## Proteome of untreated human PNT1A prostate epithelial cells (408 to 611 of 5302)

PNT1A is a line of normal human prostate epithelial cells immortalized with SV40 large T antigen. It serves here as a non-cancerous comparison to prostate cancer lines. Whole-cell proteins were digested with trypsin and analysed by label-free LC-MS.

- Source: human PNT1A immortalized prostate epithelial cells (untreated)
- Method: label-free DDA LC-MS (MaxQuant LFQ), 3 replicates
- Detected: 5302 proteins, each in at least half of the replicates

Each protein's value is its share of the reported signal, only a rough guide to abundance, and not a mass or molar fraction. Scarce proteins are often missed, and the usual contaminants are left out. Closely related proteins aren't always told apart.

rank,symbol,protein id,amount (%)
408,TFRC,P02786,0.04
409,DDX6,P26196,0.04
410,TMED10,P49755,0.04
411,NUCB1,Q02818,0.04
412,UGDH,O60701,0.04
413,HP1BP3,Q5SSJ5,0.039
414,RPL9,P32969,0.039
415,UQCRC2,P22695,0.039
416,UBE2L3,P68036,0.039
417,CBX5,P45973,0.039
418,SRRM2,Q9UQ35,0.039
419,EHD1,Q9H4M9,0.039
420,CSTB,P04080,0.039
421,LGALS3,P17931,0.039
422,STMN1,P16949,0.039
423,PSMA6,P60900,0.039
424,ECPAS,Q5VYK3,0.038
425,SMARCA5,O60264,0.038
426,NIN,Q8N4C6,0.038
427,RPL14,P50914,0.038
428,RPL26L1,Q9UNX3,0.038
429,FKBP4,Q02790,0.038
430,MAT2A,P31153,0.038
431,KIF5B,P33176,0.038
432,CCAR2,Q8N163,0.038
433,PLOD2,O00469,0.038
434,ACO1,P21399,0.038
435,GET3,O43681,0.038
436,DPYSL2,Q16555,0.038
437,STAU1,O95793,0.038
438,ESYT1,Q9BSJ8,0.038
439,BCAP31,P51572,0.037
440,HNRNPUL2,Q1KMD3,0.037
441,ERP29,P30040,0.037
442,FUBP3,Q96I24,0.037
443,APEX1,P27695,0.037
444,DDX46,Q7L014,0.037
445,MAP1B,P46821,0.037
446,RRBP1,Q9P2E9,0.037
447,CD44,P16070,0.037
448,RPL10,P27635,0.037
449,RAB6A,P20340,0.037
450,RANBP1,P43487,0.037
451,SEPTIN11,Q9NVA2,0.037
452,HSD17B10,Q99714,0.036
453,HSPH1,Q92598,0.036
454,FH,P07954,0.036
455,COTL1,Q14019,0.036
456,PRDX3,P30048,0.036
457,PTMA,P06454,0.036
458,ARCN1,P48444,0.036
459,SRSF1,Q07955,0.036
460,EIF2AK2,P19525,0.036
461,TNFAIP2,Q03169,0.036
462,S100A10,P60903,0.036
463,LARS1,Q9P2J5,0.036
464,RBM3,P98179,0.036
465,PSMD5,Q16401,0.036
466,RBM14,Q96PK6,0.036
467,NUDT21,O43809,0.036
468,APMAP,Q9HDC9,0.036
469,PDCD6IP,Q8WUM4,0.036
470,EEA1,Q15075,0.036
471,ALDH18A1,P54886,0.036
472,PPA1,Q15181,0.035
473,PCMT1,P22061,0.035
474,RAB14,P61106,0.035
475,SRSF7,Q16629,0.035
476,MRPL13,Q9BYD1,0.035
477,SNRPN/SNRPB,P63162,0.035
478,FSCN1,Q16658,0.035
479,SNRNP70,P08621,0.035
480,FBL,P22087,0.035
481,CTTN,Q14247,0.035
482,PSMB2,P49721,0.035
483,HNRNPUL1,Q9BUJ2,0.035
484,PCYOX1,Q9UHG3,0.035
485,TPD52L2,O43399,0.035
486,ACAT2,Q9BWD1,0.034
487,OTUB1,Q96FW1,0.034
488,TXNDC5,Q8NBS9,0.034
489,AP2A1,O95782,0.034
490,ERH,P84090,0.034
491,VDAC2,P45880,0.034
492,B2M,P61769,0.034
493,CUL4B,Q13620,0.034
494,USP14,P54578,0.034
495,RBBP4,Q09028,0.034
496,TJP1,Q07157,0.034
497,PRPF19,Q9UMS4,0.034
498,HDGF,P51858,0.034
499,CNOT1,A5YKK6,0.034
500,STT3A,P46977,0.034
501,SARNP,P82979,0.034
502,SMC3,Q9UQE7,0.034
503,PARK7,Q99497,0.034
504,RPS24,P62847,0.034
505,UBE2V1,Q13404,0.034
506,PUF60,Q9UHX1,0.034
507,TOP2A,P11388,0.034
508,RAD50,Q92878,0.033
509,RPS12,P25398,0.033
510,H1-1,Q02539,0.033
511,YWHAG,P61981,0.033
512,PYGB,P11216,0.033
513,ARHGDIA,P52565,0.033
514,COPS4,Q9BT78,0.033
515,HNRNPH3,P31942,0.033
516,ATP6V1A,P38606,0.033
517,LRRC59,Q96AG4,0.033
518,MYO1C,O00159,0.033
519,GBP1,P32455,0.033
520,UQCRC1,P31930,0.033
521,TBCA,O75347,0.033
522,PSMD3,O43242,0.033
523,NUP93,Q8N1F7,0.032
524,ECI1,P42126,0.032
525,GFPT1,Q06210,0.032
526,NACA,E9PAV3,0.032
527,TPM1,P09493,0.032
528,PAK2,Q13177,0.032
529,ATXN2L,Q8WWM7,0.032
530,CALD1,Q05682,0.032
531,SEC31A,O94979,0.032
532,GARS1,P41250,0.032
533,ELAVL1,Q15717,0.032
534,BCLAF1,Q9NYF8,0.032
535,PSMA3,P25788,0.032
536,NUDC,Q9Y266,0.032
537,RAP1B/RAP1BL,P61224,0.032
538,ARF1/ARF3,P84077,0.031
539,SUB1,P53999,0.031
540,CORO1C,Q9ULV4,0.031
541,RPL38,P63173,0.031
542,RPL27A,P46776,0.031
543,ITGB1,P05556,0.031
544,PPP1CA,P62136,0.031
545,SMC1A,Q14683,0.031
546,HK1,P19367,0.031
547,TAGLN,Q01995,0.031
548,ERAP1,Q9NZ08,0.031
549,UBR4,Q5T4S7,0.031
550,RPL21,P46778,0.03
551,TPT1,P13693,0.03
552,ARPC2,O15144,0.03
553,STAT3,P40763,0.03
554,RECQL,P46063,0.03
555,EIF3C/EIF3CL,Q99613,0.03
556,RPL19,P84098,0.03
557,SYNE2,Q8WXH0,0.03
558,LIMA1,Q9UHB6,0.03
559,ADAR,P55265,0.03
560,VARS1,P26640,0.03
561,CTSD,P07339,0.03
562,PSMA4,P25789,0.03
563,IARS2,Q9NSE4,0.03
564,DCTN1,Q14203,0.03
565,RPS27,P42677,0.03
566,CLIC4,Q9Y696,0.03
567,MYOF,Q9NZM1,0.03
568,RPL29,P47914,0.03
569,DDX18,Q9NVP1,0.03
570,ATP5PO,P48047,0.029
571,IARS1,P41252,0.029
572,UPF1,Q92900,0.029
573,RPLP1,P05386,0.029
574,VDAC3,Q9Y277,0.029
575,CTNND1,O60716,0.029
576,EIF4B,P23588,0.029
577,BLVRB,P30043,0.029
578,STRAP,Q9Y3F4,0.029
579,CDK2,P24941,0.029
580,TRA2B,P62995,0.029
581,MT-CO2,P00403,0.029
582,MKI67,P46013,0.029
583,RPS26/RPS26P11,P62854,0.029
584,TRAP1,Q12931,0.029
585,DDX21,Q9NR30,0.029
586,MAGOHB/MAGOH,Q96A72,0.029
587,RPS15,P62841,0.029
588,RALY,Q9UKM9,0.029
589,CAPZA1,P52907,0.028
590,HPRT1,P00492,0.028
591,SNRPD2,P62316,0.028
592,PSMC4,P43686,0.028
593,U2AF2,P26368,0.028
594,RAB5C,P51148,0.028
595,MSH2,P43246,0.028
596,RBBP7,Q16576,0.028
597,RPL23,P62829,0.028
598,RANBP2,P49792,0.028
599,SRSF6,Q13247,0.028
600,SARS1,P49591,0.028
601,PGM1,P36871,0.028
602,USO1,O60763,0.028
603,THRAP3,Q9Y2W1,0.028
604,SNRPA1,P09661,0.028
605,CACYBP,Q9HB71,0.028
606,SLC25A24,Q6NUK1,0.028
607,SUMO2,P61956,0.028
608,CAST,P20810,0.028
609,TRIP13,Q15645,0.028
610,HUWE1,Q7Z6Z7,0.028
611,PSMC6,P62333,0.028